## PF3D7_1304200.1 – Magnesium transporter in Plasmodium falciparum [A0A143ZWJ6]

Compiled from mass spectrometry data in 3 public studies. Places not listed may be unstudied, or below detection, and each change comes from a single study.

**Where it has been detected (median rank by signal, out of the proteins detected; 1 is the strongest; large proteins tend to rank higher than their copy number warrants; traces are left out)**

* gametocytes — no. 1100 of 4300 (1 study)
* cultured cells — no. 1800 of 3800 (2 studies, 1700 to 1900)
* asexual blood stage (Plasmodium falciparum with Homo sapiens) — no. 4100 of 5900 (1 study)

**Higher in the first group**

* GD1 knockout vs wild type, day 5, in Plasmodium falciparum gametocytes in cultured human red blood cells: 1.6x (n=5)